Glycine max GLYMA_05G157800, Mitochondrial dicarboxylate/tricarboxylate transporter DTC [A0A368UI56]

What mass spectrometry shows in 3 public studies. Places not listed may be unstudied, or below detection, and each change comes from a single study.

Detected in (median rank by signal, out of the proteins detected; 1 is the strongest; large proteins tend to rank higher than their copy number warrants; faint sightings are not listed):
radicle [rank 1400 of 3100 (1 study)]
leaf [rank 3200 of 7200 (1 study)]
root [rank 3300 of 5500 (1 study)]